# PA2536 (Probable phosphatidate cytidylyltransferase), Pseudomonas aeruginosa [Q9I0U8]

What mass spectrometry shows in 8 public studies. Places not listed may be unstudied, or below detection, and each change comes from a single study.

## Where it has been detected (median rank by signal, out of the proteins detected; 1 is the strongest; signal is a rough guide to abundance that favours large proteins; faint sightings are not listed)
cultured cells | rank 1500 of 3800 (4 studies, 1000 to 2100)
cultured cells (Pseudomonas aeruginosa with Pseudomonas phage WCHPA-P1) | rank 1700 of 3400 (1 study)
cultured cells (Pseudomonas aeruginosa with Pseudomonas phage phiKZ) | rank 2000 of 3000 (2 studies, 1800 to 2200)
intracellular in epithelial cells (Pseudomonas aeruginosa with Homo sapiens) | rank 2800 of 4200 (1 study)

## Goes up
carbenicillin (4 h) vs untreated 4 h control — Pseudomonas aeruginosa clinical isolate LESB58 grown in cation-adjusted Mueller-Hinton broth — 5.3× (n=4)